## Homo sapiens Leucine-rich repeat neuronal protein 4 (LRRN4)

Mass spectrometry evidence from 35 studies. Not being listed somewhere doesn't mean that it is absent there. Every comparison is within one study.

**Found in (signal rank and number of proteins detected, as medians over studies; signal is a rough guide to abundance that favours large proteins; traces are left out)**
  stem cell-derived cardiomyocyte aggregates — rank 980 of 4000 (1 study)
  choroid plexus organoids — rank 1300 of 6300 (1 study)
  urine — rank 900 of 2100 (4 studies, 790 to 1400)
  CHP-212 cells — rank 1100 of 1900 (1 study)
  embryoid bodies — rank 2700 of 8900 (1 study)
  renal proximal tubular epithelial cells (Homo sapiens with BK polyomavirus) — rank 2800 of 7500 (1 study)
  amniotic fluid cells — rank 1700 of 2700 (1 study)
  RPTEC/TERT1 cells — rank 1900 of 3300 (2 studies, 1900 to 2000)
  renal proximal tubular epithelial cells — rank 2900 of 7500 (1 study)
  H226 cells — rank 2000 of 3100 (1 study)
  iPSC-derived cardiac cells — rank 3100 of 6800 (1 study)
  HUVEC-CS cells — rank 3100 of 5900 (1 study)
  JHOC-5 cells — rank 3400 of 6900 (2 studies, 1700 to 5100)
  bronchoalveolar lavage fluid — rank 3200 of 4600 (1 study)
  RCC4 cells — rank 3800 of 6300 (1 study)
  proximal tubular epithelial cells — rank 4000 of 6400 (1 study)
  kidney tubular epithelial cells — rank 4800 of 9200 (1 study)
  Caco-2 cells — rank 4700 of 7400 (1 study)
  Caco-2 cells (Homo sapiens with Severe acute respiratory syndrome coronavirus 2) — rank 4800 of 7400 (1 study)
  iPSC-derived cardiomyocytes — rank 6500 of 11000 (1 study)
  embryonic stem cells — rank 6200 of 8900 (1 study)

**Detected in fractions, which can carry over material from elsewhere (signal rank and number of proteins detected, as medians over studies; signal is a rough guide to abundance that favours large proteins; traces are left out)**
  ascites, extracellular vesicles — rank 220 of 1600 (2 studies, 150 to 280)
  urine, extracellular vesicles — rank 410 of 2200 (2 studies, 140 to 670)
  SK-N-AS cells, plasma membrane — rank 660 of 4400 (1 study)
  SW480 cells, culture medium — rank 870 of 5100 (1 study)

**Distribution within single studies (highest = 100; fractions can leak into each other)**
  embryoid bodies 100, embryonic stem cells 17, foreskin fibroblasts 14
  SK-N-AS cells 100, CAL-33 cells 51, HEK293T cells 11, Jurkat cells 9
  SNU-182 cells 100, HuH-6 cells 2
  SNU-182 cells 100, Huh-6 cells 2
  JHOC-5 cells 100, SK-OV-3 cells 12

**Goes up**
  SARS-CoV-2 infection (24 h) vs mock [human Calu-3 cells]: 1.3x (n=3)
  embryoid body differentiation vs undifferentiated stem cells [embryoid bodies differentiated from human HS980 embryonic stem cells vs human HS980 embryonic stem cells]: 5.8x (n=3)
  induced hepatocytes vs iPSCs, both control [induced hepatocytes differentiated from human iPSCs in culture vs human induced pluripotent stem cells]: quantified only in iHep control (n=5)

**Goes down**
  TGF-β1 (48 h) vs untreated [culture medium of human kidney PDGFRβ+ mesenchymal cells]: 3.1x (n=3)
  TGF-β1 (72 h) vs untreated [culture medium of human kidney PDGFRβ+ mesenchymal cells]: 2.6x (n=3)
  TGF-β1 (96 h) vs untreated [culture medium of human kidney PDGFRβ+ mesenchymal cells]: 2x (n=3)
  squamous cell carcinoma vs adenocarcinoma [early-stage non-small cell lung cancer tumours]: 1.9x (n=32)
  large cell carcinoma vs adenocarcinoma [early-stage non-small cell lung cancer tumours]: 1.6x (n=22)
  large cell neuroendocrine carcinoma vs adenocarcinoma [early-stage non-small cell lung cancer tumours]: 1.9x (n=10)

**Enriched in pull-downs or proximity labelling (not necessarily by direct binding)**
  StcE E447D pull-down vs unenriched lysate [StcE E447D mucin pull-downs from human OVCAR-3 ovarian cancer cell lysate vs human OVCAR-3 ovarian cancer cell lysate]: 250x (n=3)